# Proximity partners of wild-type Kir2.1 versus a membrane-anchored control in human Flp-In T-REx 293 cells

Kir2.1, encoded by KCNJ2, is a strong inward rectifier potassium channel that helps set the resting membrane potential of heart muscle cells. Here it was fused to the promiscuous biotin ligase BirA* and expressed from an inducible locus in human embryonic kidney-derived Flp-In T-REx 293 cells, so that proteins near the channel become biotinylated and can be captured on streptavidin. The comparison bait is BirA* attached to a transmembrane segment from a yeast protein, which labels general membrane neighbours and serves as background.

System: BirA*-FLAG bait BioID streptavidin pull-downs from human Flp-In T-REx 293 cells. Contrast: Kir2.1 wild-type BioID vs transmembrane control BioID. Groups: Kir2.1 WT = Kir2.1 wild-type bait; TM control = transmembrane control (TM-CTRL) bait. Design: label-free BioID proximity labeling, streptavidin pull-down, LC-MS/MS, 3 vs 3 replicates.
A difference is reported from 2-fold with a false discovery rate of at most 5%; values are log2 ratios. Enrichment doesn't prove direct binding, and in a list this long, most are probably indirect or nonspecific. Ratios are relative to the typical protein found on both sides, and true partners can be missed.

Of 1141 proteins tested, 427 were enriched.

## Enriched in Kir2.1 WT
Symbol	Description	Log2 ratio
CD99	CD99 antigen	+5.9
SLC3A2	Amino acid transporter heavy chain SLC3A2	+5.7
DEPDC1B	DEP domain-containing protein 1B	+5.1
SLC7A5	Large neutral amino acids transporter small subunit 1	+5.1
MCAM	Cell surface glycoprotein MUC18	+5.0
SLC38A2	Sodium-coupled neutral amino acid symporter 2	+4.7
SLC39A10	Zinc transporter ZIP10	+4.7
RELL1	RELT-like protein 1	+4.6
DSG2	Desmoglein-2	+4.6
SCRIB	Protein scribble homolog	+4.6
OCLN	Occludin	+4.6
ROR2	Tyrosine-protein kinase transmembrane receptor ROR2	+4.5
ADGRL2	Adhesion G protein-coupled receptor L2	+4.5
CDC42EP1	Cdc42 effector protein 1	+4.4
SLC1A5	Neutral amino acid transporter B(0)	+4.4
SLC12A2	Solute carrier family 12 member 2	+4.3
SNAP23	Synaptosomal-associated protein 23	+4.2
SLC4A7	Sodium bicarbonate cotransporter 3	+4.2
UNC5B	Netrin receptor UNC5B	+4.1
DST	Dystonin	+4.1
EPHA2	Ephrin type-A receptor 2	+4.1
EFNB1	Ephrin-B1	+4.0
CAV1	Caveolin-1	+4.0
MARK3	MAP/microtubule affinity-regulating kinase 3	+4.0
SLC39A14	Metal cation symporter ZIP14	+3.9
SLC38A1	Sodium-coupled neutral amino acid symporter 1	+3.8
SEC24B	Protein transport protein Sec24B	+3.8
VAMP2	Vesicle-associated membrane protein 2	+3.7
VANGL1	Vang-like protein 1	+3.7
SLCO4A1	Solute carrier organic anion transporter family member 4A1	+3.7
EGFR	Epidermal growth factor receptor	+3.7
MPZL1	Myelin protein zero-like protein 1	+3.6
VAMP4	Vesicle-associated membrane protein 4	+3.6
HLA-A	HLA class I histocompatibility antigen, A alpha chain	+3.6
MARCKS	Myristoylated alanine-rich C-kinase substrate	+3.5
FLOT2	Flotillin-2	+3.5
DSC2	Desmocollin-2	+3.4
EPB41L1	Band 4.1-like protein 1	+3.4
SEC23A	Protein transport protein Sec23A	+3.4
JUP	Junction plakoglobin	+3.4
CXADR	Coxsackievirus and adenovirus receptor	+3.4
STAM	Signal transducing adapter molecule 1	+3.4
WDR6	tRNA (34-2'-O)-methyltransferase regulator WDR6	+3.3
STEAP3	Metalloreductase STEAP3	+3.3
LSR	Lipolysis-stimulated lipoprotein receptor	+3.3
PIK3R1	Phosphatidylinositol 3-kinase regulatory subunit alpha	+3.2
ABI1	Abl interactor 1	+3.2
PRAF2	PRA1 family protein 2	+3.2
LLGL1	Lethal(2) giant larvae protein homolog 1	+3.2
CTNND1	Catenin delta-1	+3.1
FAM171B	Protein FAM171B	+3.1
BSG	Basigin	+3.1
UTRN	Utrophin	+3.1
FLVCR1	Choline/ethanolamine transporter FLVCR1	+3.1
STAM2	Signal transducing adapter molecule 2	+3.0
ARL13B	ADP-ribosylation factor-like protein 13B	+3.0
MAP4K4	Mitogen-activated protein kinase kinase kinase kinase 4	+3.0
SCARB1	Scavenger receptor class B member 1	+3.0
SEC23B	Protein transport protein Sec23B	+3.0
SLC5A3	Sodium/myo-inositol cotransporter	+3.0
PDZD11	PDZ domain-containing protein 11	+3.0
SLC39A6	Zinc transporter ZIP6	+3.0
NUMBL	Numb-like protein	+2.9
TFRC	Transferrin receptor protein 1	+2.9
EPB41L2	Band 4.1-like protein 2	+2.9
PLEKHA5	Pleckstrin homology domain-containing family A member 5	+2.9
VANGL2	Vang-like protein 2	+2.9
NOTCH2	Neurogenic locus notch homolog protein 2	+2.9
BASP1	Brain acid soluble protein 1	+2.8
SQSTM1	Sequestosome-1	+2.8
MYO6	Unconventional myosin-VI	+2.8
SLC19A1	Reduced folate transporter	+2.8
VAMP3	Vesicle-associated membrane protein 3	+2.7
ATP1A1	Sodium/potassium-transporting ATPase subunit alpha-1	+2.7
EPB41	Protein 4.1	+2.7
PANX1	Pannexin-1	+2.7
SRC	Proto-oncogene tyrosine-protein kinase Src	+2.7
NECTIN2	Nectin-2	+2.7
CSNK1A1	Casein kinase I isoform alpha	+2.6
FERMT2	Fermitin family homolog 2	+2.6
LNPEP	Leucyl-cystinyl aminopeptidase	+2.6
NUMB	Protein numb homolog	+2.6
EFR3B	Protein EFR3 homolog B	+2.5
MARCKSL1	MARCKS-related protein	+2.5
ITGB1	Integrin beta-1	+2.5
RPS27A	Ubiquitin-ribosomal protein eS31 fusion protein	+2.5
GPRIN1	G protein-regulated inducer of neurite outgrowth 1	+2.5
EPB41L3	Band 4.1-like protein 3	+2.5
CTNNA1	Catenin alpha-1	+2.4
NACA	Nascent polypeptide-associated complex subunit alpha, muscle-specific form	+2.4
ECH1	Delta(3,5)-Delta(2,4)-dienoyl-CoA isomerase, mitochondrial	+2.4
ACBD3	Golgi resident protein GCP60	+2.4
NSA2	Ribosome biogenesis protein NSA2 homolog	+2.4
AHCY	Adenosylhomocysteinase	+2.3
PAK4	Serine/threonine-protein kinase PAK 4	+2.3
SHB	SH2 domain-containing adapter protein B	+2.3
SLC6A8	Sodium- and chloride-dependent creatine transporter 1	+2.3
CNP	2',3'-cyclic-nucleotide 3'-phosphodiesterase	+2.3
IRS4	Insulin receptor substrate 4	+2.3
CNNM3	Metal transporter CNNM3	+2.2
PALM2AKAP2	PALM2-AKAP2 fusion protein	+2.2
FARP1	FERM, ARHGEF and pleckstrin domain-containing protein 1	+2.2
NMT1	Glycylpeptide N-tetradecanoyltransferase 1	+2.2
CDCA3	Cell division cycle-associated protein 3	+2.2
PCCA	Propionyl-CoA carboxylase alpha chain, mitochondrial	+2.2
PCCB	Propionyl-CoA carboxylase beta chain, mitochondrial	+2.2
ATP2B1	Plasma membrane calcium-transporting ATPase 1	+2.1
RPL18	Large ribosomal subunit protein eL18	+2.1
PACSIN2	Protein kinase C and casein kinase substrate in neurons protein 2	+2.1
STOM	Stomatin	+2.1
GAB1	GRB2-associated-binding protein 1	+2.1
STX7	Syntaxin-7	+2.1
PLEKHA1	Pleckstrin homology domain-containing family A member 1	+2.1
BAIAP2L1	BAR/IMD domain-containing adapter protein 2-like 1	+2.1
RAB23	Ras-related protein Rab-23	+2.0
PTTG1IP	Pituitary tumor-transforming gene 1 protein-interacting protein	+2.0
PTPN14	Tyrosine-protein phosphatase non-receptor type 14	+2.0
SLC16A1	Monocarboxylate transporter 1	+2.0
ZFYVE16	Zinc finger FYVE domain-containing protein 16	+2.0
JAG2	Protein jagged-2	+1.9
CDIPT	CDP-diacylglycerol--inositol 3-phosphatidyltransferase	+1.9
SRP54	Signal recognition particle subunit SRP54	+1.9
ADCY9	Adenylate cyclase type 9	+1.9
HGS	Hepatocyte growth factor-regulated tyrosine kinase substrate	+1.9
MCCC1	Methylcrotonoyl-CoA carboxylase subunit alpha, mitochondrial	+1.9
RPS7	Small ribosomal subunit protein eS7	+1.9
MCCC2	Methylcrotonoyl-CoA carboxylase beta chain, mitochondrial	+1.8
PHACTR4	Phosphatase and actin regulator 4	+1.8
ACACA	Acetyl-CoA carboxylase 1	+1.8
GGA3	ADP-ribosylation factor-binding protein GGA3	+1.8
CC2D1A	Coiled-coil and C2 domain-containing protein 1A	+1.8
AFDN	Afadin	+1.7
GIPC1	PDZ domain-containing protein GIPC1	+1.7
STX12	Syntaxin-12	+1.7
TBC1D22B	TBC1 domain family member 22B	+1.7
IGF2R	Cation-independent mannose-6-phosphate receptor	+1.7
STXBP3	Syntaxin-binding protein 3	+1.7
RPL28	Large ribosomal subunit protein eL28	+1.7
SLC6A15	Sodium-dependent neutral amino acid transporter B(0)AT2	+1.7
FAM219A	Protein FAM219A	+1.6
TMEM115	Transmembrane protein 115	+1.6
ZC3HAV1	Zinc finger CCCH-type antiviral protein 1	+1.6
STX8	Syntaxin-8	+1.6
GRIP1	Glutamate receptor-interacting protein 1	+1.6
C2CD4C	C2 calcium-dependent domain-containing protein 4C	+1.6
CPD	Carboxypeptidase D	+1.6
AKAP12	A-kinase anchor protein 12	+1.6
RPL10	Large ribosomal subunit protein uL16	+1.6
SLC30A6	Zinc transporter 6	+1.6
BAIAP2	BAR/IMD domain-containing adapter protein 2	+1.6
PDXDC1	Pyridoxal-dependent decarboxylase domain-containing protein 1	+1.6
EFR3A	Protein EFR3 homolog A	+1.6
ACACB	Acetyl-CoA carboxylase 2	+1.5
ATAD3A	ATPase family AAA domain-containing protein 3A	+1.5
CLCN7	H(+)/Cl(-) exchange transporter 7	+1.5
CHMP2B	Charged multivesicular body protein 2b	+1.5
NPTN	Neuroplastin	+1.5
MB21D2	Nucleotidyltransferase MB21D2	+1.5
WWOX	WW domain-containing oxidoreductase	+1.5
CHCHD3	MICOS complex subunit MIC19	+1.5
PKP2	Plakophilin-2	+1.5
MINK1	Misshapen-like kinase 1	+1.4
CDK16	Cyclin-dependent kinase 16	+1.4
ZNF622	Cytoplasmic 60S subunit biogenesis factor ZNF622	+1.4
SCAMP3	Secretory carrier-associated membrane protein 3	+1.4
RPL27A	Large ribosomal subunit protein uL15	+1.4
RPL15	Large ribosomal subunit protein eL15	+1.4
AHCYL1	S-adenosylhomocysteine hydrolase-like protein 1	+1.4
TUBB2A	Tubulin beta-2A chain	+1.4
RPL18A	Large ribosomal subunit protein eL20	+1.4
CANT1	Soluble calcium-activated nucleotidase 1	+1.4
WASF2	Actin-binding protein WASF2	+1.4
TBC1D10B	TBC1 domain family member 10B	+1.4
SEMA4C	Semaphorin-4C	+1.4
SLC25A21	Mitochondrial 2-oxodicarboxylate carrier	+1.4
CARMIL1	F-actin-uncapping protein LRRC16A	+1.3
JPH1	Junctophilin-1	+1.3
SNX3	Sorting nexin-3	+1.3
SNX1	Sorting nexin-1	+1.3
SEPTIN7	Septin-7	+1.3
CPVL	Probable serine carboxypeptidase CPVL	+1.3
RPL4	Large ribosomal subunit protein uL4	+1.3
ANK3	Ankyrin-3	+1.3
TMEM165	Putative divalent cation/proton antiporter TMEM165	+1.3
MACO1	Macoilin	+1.2
RPL24	Large ribosomal subunit protein eL24	+1.2
RPL14	Large ribosomal subunit protein eL14	+1.2
RPL31	Large ribosomal subunit protein eL31	+1.2
EBAG9	Receptor-binding cancer antigen expressed on SiSo cells	+1.2
PTPN13	Tyrosine-protein phosphatase non-receptor type 13	+1.2
ADAM17	Disintegrin and metalloproteinase domain-containing protein 17	+1.2
EXOC3	Exocyst complex component 3	+1.2
SNAP29	Synaptosomal-associated protein 29	+1.2
MYO1B	Unconventional myosin-Ib	+1.2
ARHGAP21	Rho GTPase-activating protein 21	+1.2
RPS23	Small ribosomal subunit protein uS12	+1.2
SEPTIN2	Septin-2	+1.2
ARL3	ADP-ribosylation factor-like protein 3	+1.2
SEPTIN9	Septin-9	+1.2
GRAMD1A	Protein Aster-A	+1.2
RPS11	Small ribosomal subunit protein uS17	+1.1
PRKAR2B	cAMP-dependent protein kinase type II-beta regulatory subunit	+1.1
ADD2	Beta-adducin	+1.1
SLC2A1	Solute carrier family 2, facilitated glucose transporter member 1	+1.1
PARD3	Partitioning defective 3 homolog	+1.1
FNDC3A	Fibronectin type-III domain-containing protein 3A	+1.1
GOSR1	Golgi SNAP receptor complex member 1	+1.1
RPL19	Large ribosomal subunit protein eL19	+1.1
PHB2	Prohibitin-2	+1.1
RPS9	Small ribosomal subunit protein uS4	+1.1
MTPAP	Poly(A) RNA polymerase, mitochondrial	+1.1
C2CD2L	Phospholipid transfer protein C2CD2L	+1.1
SEC23IP	SEC23-interacting protein	+1.0
CYFIP2	Cytoplasmic FMR1-interacting protein 2	+1.0
PRKAR2A	cAMP-dependent protein kinase type II-alpha regulatory subunit	+1.0
ATP5F1A	ATP synthase F(1) complex subunit alpha, mitochondrial	+1.0
BRIX1	Ribosome biogenesis protein BRX1 homolog	+1.0
RAB33B	Ras-related protein Rab-33B	+1.0
RPL13A	Large ribosomal subunit protein uL13	+1.0

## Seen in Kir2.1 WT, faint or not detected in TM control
Symbol	Protein	Replicates detected
KCNJ2	Inward rectifier potassium channel 2	3/3
DLG1	Disks large homolog 1	3/3
EFNB2	Ephrin-B2	3/3
SHISA2	Protein shisa-2 homolog	3/3
MPP7	MAGUK p55 subfamily member 7	3/3
B2M	Beta-2-microglobulin	3/3
SLC29A1	Equilibrative nucleoside transporter 1	3/3
MARK2	Serine/threonine-protein kinase MARK2	3/3
ABLIM1	Actin-binding LIM protein 1	3/3
CSNK1G3	Casein kinase I isoform gamma-3	3/3
SLC6A9	Sodium- and chloride-dependent glycine transporter 1	3/3
ALCAM	CD166 antigen	3/3
EPB41L5	Band 4.1-like protein 5	3/3
TMEM51	Transmembrane protein 51	3/3
SLC7A2	Cationic amino acid transporter 2	3/3
CLDN1	Claudin-1	3/3
FAM234A	Protein FAM234A	3/3
KCNJ16	Inward rectifier potassium channel 16	3/3
ITGA6	Integrin alpha-6	3/3
CEMIP2	Cell surface hyaluronidase CEMIP2	3/3
ITGA2	Integrin alpha-2	3/3
HSPA12A	Heat shock 70 kDa protein 12A	3/3
PLPP3	Phospholipid phosphatase 3	3/3
TMEM138	Transmembrane protein 138	3/3
SLC7A1	High affinity cationic amino acid transporter 1	3/3
TULP3	Tubby-related protein 3	3/3
ITGA1	Integrin alpha-1	3/3
ELMOD3	ELMO domain-containing protein 3	3/3
TMEM237	Transmembrane protein 237	3/3
EFNB3	Ephrin-B3	3/3
PCDH7	Protocadherin-7	3/3
SLC22A5	Organic cation/carnitine transporter 2	3/3
DLG3	Disks large homolog 3	3/3
YES1	Tyrosine-protein kinase Yes	3/3
ADGRL1	Adhesion G protein-coupled receptor L1	3/3
F11R	Junctional adhesion molecule A	3/3
CDC42EP4	Cdc42 effector protein 4	3/3
PPFIBP1	Liprin-beta-1	3/3
LRRC1	Leucine-rich repeat-containing protein 1	3/3
UNC5C	Netrin receptor UNC5C	3/3
ARF6	ADP-ribosylation factor 6	3/3
CBARP	Voltage-dependent calcium channel beta subunit-associated regulatory protein	3/3
SLC12A7	Solute carrier family 12 member 7	3/3
USP6NL	USP6 N-terminal-like protein	3/3
EPB41L4B	Band 4.1-like protein 4B	3/3
JAM3	Junctional adhesion molecule C	3/3
ADD3	Gamma-adducin	3/3
SLC7A11	Cystine/glutamate transporter	3/3
ROBO1	Roundabout homolog 1	3/3
FTSJ1	tRNA (cytidine(32)/guanosine(34)-2'-O)-methyltransferase	3/3
WDR20	WD repeat-containing protein 20	3/3
SLC1A3	Excitatory amino acid transporter 1	3/3
FRS2	Fibroblast growth factor receptor substrate 2	3/3
CTDSP1	Carboxy-terminal domain RNA polymerase II polypeptide A small phosphatase 1	3/3
PIP5K1C	Phosphatidylinositol 4-phosphate 5-kinase type-1 gamma	3/3
ILDR2	Immunoglobulin-like domain-containing receptor 2	3/3
PIP5K1A	Phosphatidylinositol 4-phosphate 5-kinase type-1 alpha	3/3
CD46	Membrane cofactor protein	3/3
ZDHHC8	Palmitoyltransferase ZDHHC8	3/3
FAM171A1	Protein FAM171A1	3/3
SLC20A2	Sodium-dependent phosphate transporter 2	3/3
DLGAP4	Disks large-associated protein 4	3/3
FARP2	FERM, ARHGEF and pleckstrin domain-containing protein 2	3/3
PLPP1	Phospholipid phosphatase 1	3/3
KIRREL1	Kin of IRRE-like protein 1	3/3
SLC5A6	Sodium-dependent multivitamin transporter	3/3
SH3BP4	SH3 domain-binding protein 4	3/3
PARD6B	Partitioning defective 6 homolog beta	3/3
SLC6A11	Sodium- and chloride-dependent GABA transporter 3	3/3
ATP2B4	Plasma membrane calcium-transporting ATPase 4	3/3
FGFRL1	Fibroblast growth factor receptor-like 1	3/3
SNTB2	Beta-2-syntrophin	3/3
DAG1	Dystroglycan 1	3/3
THSD1	Thrombospondin type-1 domain-containing protein 1	3/3
CEP89	Centrosomal protein of 89 kDa	3/3
SMO	Protein smoothened	3/3
GPRIN3	G protein-regulated inducer of neurite outgrowth 3	3/3
PRRT4	Proline-rich transmembrane protein 4	3/3
GPRC5C	G-protein coupled receptor family C group 5 member C	3/3
EPHB4	Ephrin type-B receptor 4	3/3
ITGA4	Integrin alpha-4	3/3
SLCO3A1	Solute carrier organic anion transporter family member 3A1	3/3
FLRT3	Leucine-rich repeat transmembrane protein FLRT3	3/3
CLDND1	Claudin domain-containing protein 1	3/3
ADAM9	Disintegrin and metalloproteinase domain-containing protein 9	3/3
SLC30A4	Probable proton-coupled zinc antiporter SLC30A4	3/3
ATP1B1	Sodium/potassium-transporting ATPase subunit beta-1	3/3
ATP13A3	Polyamine-transporting ATPase 13A3	3/3
LYN	Tyrosine-protein kinase Lyn	3/3
RAP1B	Ras-related protein Rap-1b	3/3
ROR1	Inactive tyrosine-protein kinase transmembrane receptor ROR1	3/3
EPHA3	Ephrin type-A receptor 3	3/3
AKAP5	A-kinase anchor protein 5	3/3
ITGA3	Integrin alpha-3	3/3
SLC7A6	Y+L amino acid transporter 2	3/3
ITGA7	Integrin alpha-7	3/3
RAB13	Ras-related protein Rab-13	3/3
ADAM22	Disintegrin and metalloproteinase domain-containing protein 22	3/3
KCNB2	Potassium voltage-gated channel subfamily B member 2	3/3
CSNK1G2	Casein kinase I isoform gamma-2	3/3
IGSF3	Immunoglobulin superfamily member 3	3/3
MTMR10	Myotubularin-related protein 10	3/3
TIAM1	Rho guanine nucleotide exchange factor TIAM1	3/3
SLC43A1	Large neutral amino acids transporter small subunit 3	3/3
STEAP2	Metalloreductase STEAP2	3/3
KIF26B	Kinesin-like protein KIF26B	3/3
ABCC5	ATP-binding cassette sub-family C member 5	3/3
TOM1L2	TOM1-like protein 2	3/3
TC2N	Tandem C2 domains nuclear protein	3/3
PTK7	Inactive tyrosine-protein kinase 7	3/3
ROBO2	Roundabout homolog 2	3/3
MET	Hepatocyte growth factor receptor	3/3
XPR1	Solute carrier family 53 member 1	3/3
C1orf21	Uncharacterized protein C1orf21	3/3
SNAP25	Synaptosomal-associated protein 25	3/3
LRRC57	Leucine-rich repeat-containing protein 57	3/3
DCBLD1	Discoidin, CUB and LCCL domain-containing protein 1	3/3
CACHD1	VWFA and cache domain-containing protein 1	3/3
SHISA8	Protein shisa-8	3/3
RPS27L	Ribosomal protein eS27-like	3/3
KCNJ4	Inward rectifier potassium channel 4	3/3
ZDHHC18	Palmitoyltransferase ZDHHC18	3/3
SLC26A2	Sulfate transporter	3/3
DMD	Dystrophin	3/3
ATP9A	Probable phospholipid-transporting ATPase IIA	3/3
CPNE8	Copine-8	3/3
STX3	Syntaxin-3	3/3
PLEKHA7	Pleckstrin homology domain-containing family A member 7	3/3
NECTIN1	Nectin-1	3/3
SLC26A6	Solute carrier family 26 member 6	3/3
LRP6	Low-density lipoprotein receptor-related protein 6	3/3
CADM1	Cell adhesion molecule 1	3/3
PLSCR1	Phospholipid scramblase 1	3/3
PALS2	Protein PALS2	3/3
SLC1A4	Neutral amino acid transporter A	3/3
LLGL2	LLGL scribble cell polarity complex component 2	3/3
ANKRD26	Ankyrin repeat domain-containing protein 26	3/3
ERBB2	Receptor tyrosine-protein kinase erbB-2	3/3
VTI1B	Vesicle transport through interaction with t-SNAREs homolog 1B	3/3
KIAA0319L	Dyslexia-associated protein KIAA0319-like protein	3/3
EPHA7	Ephrin type-A receptor 7	3/3
RHBDF2	Inactive rhomboid protein 2	3/3
TOM1	Target of Myb1 membrane trafficking protein	3/3
ADCY6	Adenylate cyclase type 6	3/3
LIN7A	Protein lin-7 homolog A	3/3
SNTB1	Beta-1-syntrophin	3/3
SLC12A4	Solute carrier family 12 member 4	3/3
PKP4	Plakophilin-4	3/3
PPFIA1	Liprin-alpha-1	3/3
CTNNAL1	Alpha-catulin	3/3
NOTCH1	Neurogenic locus notch homolog protein 1	3/3
PHLDB2	Pleckstrin homology-like domain family B member 2	3/3
RICTOR	Rapamycin-insensitive companion of mTOR	3/3
INSR	Insulin receptor	3/3
EPHB1	Ephrin type-B receptor 1	3/3
CD44	CD44 antigen	3/3
ZDHHC14	Palmitoyltransferase ZDHHC14	3/3
PTPRF	Receptor-type tyrosine-protein phosphatase F	3/3
ATP7A	Copper-transporting ATPase 1	3/3
ANKRD50	Ankyrin repeat domain-containing protein 50	3/3
AMIGO2	Amphoterin-induced protein 2	3/3
PIK3R3	Phosphatidylinositol 3-kinase regulatory subunit gamma	3/3
PTPN3	Tyrosine-protein phosphatase non-receptor type 3	3/3
SEMA6A	Semaphorin-6A	3/3
MARK1	Serine/threonine-protein kinase MARK1	3/3
MAPKAP1	Target of rapamycin complex 2 subunit MAPKAP1	3/3
KIF26A	Kinesin-like protein KIF26A	3/3
CCDC8	Coiled-coil domain-containing protein 8	3/3
DLGAP3	Disks large-associated protein 3	3/3
KCNJ18	Inward rectifier potassium channel 18	3/3
SLC19A2	Thiamine transporter 1	3/3
PLSCR3	Phospholipid scramblase 3	3/3
PCDH9	Protocadherin-9	3/3
PTPRG	Receptor-type tyrosine-protein phosphatase gamma	3/3
IGF1R	Insulin-like growth factor 1 receptor	3/3
INSYN1	Inhibitory synaptic factor 1	3/3
EPHB2	Ephrin type-B receptor 2	3/3
CNNM4	Metal transporter CNNM4	3/3
RAC1	Ras-related C3 botulinum toxin substrate 1	3/3
STXBP6	Syntaxin-binding protein 6	3/3
CTNNB1	Catenin beta-1	3/3
DLG5	Disks large homolog 5	3/3
CDKL5	Cyclin-dependent kinase-like 5	3/3
NHSL3	NHS-like protein 3	3/3
TBC1D10A	TBC1 domain family member 10A	3/3
PLXNB2	Plexin-B2	3/3
SBF1	Myotubularin-related protein 5	3/3
PLCH1	1-phosphatidylinositol 4,5-bisphosphate phosphodiesterase eta-1	3/3
USP31	Ubiquitin carboxyl-terminal hydrolase 31	3/3
TNFRSF10B	Tumor necrosis factor receptor superfamily member 10B	3/3
VPS13B	Intermembrane lipid transfer protein VPS13B	3/3
EMB	Embigin	3/3
CELSR2	Cadherin EGF LAG seven-pass G-type receptor 2	3/3
FAM135A	Protein FAM135A	3/3
SPECC1	Cytospin-B	3/3
NISCH	Nischarin	3/3
SLC4A8	Electroneutral sodium bicarbonate exchanger 1	3/3
DENND5B	DENN domain-containing protein 5B	3/3
LRRTM4	Leucine-rich repeat transmembrane neuronal protein 4	3/3
HIP1	Huntingtin-interacting protein 1	3/3
EPB41L4A	Band 4.1-like protein 4A	3/3
ATP2C1	Calcium-transporting ATPase type 2C member 1	3/3
ADGRB1	Adhesion G protein-coupled receptor B1	3/3
CCM2	Cerebral cavernous malformations 2 protein	3/3
SCARF2	Scavenger receptor class F member 2	3/3
ANTXR2	Anthrax toxin receptor 2	3/3
MAIP1	m-AAA protease-interacting protein 1, mitochondrial	3/3
STK10	Serine/threonine-protein kinase 10	3/3

Many proteins enriched with the channel are plasma-membrane residents, including amino acid transporters (SLC3A2 with SLC7A5, SLC1A5, SLC38A2), junction and polarity proteins (OCLN, DSG2, SCRIB) and MAGUK scaffolds (DLG1, MPP7), alongside caveolin-1 and utrophin. Proximity labeling records neighbours within a short radius rather than only direct binding partners, and the channel is overexpressed in a kidney-derived line, not in cardiomyocytes.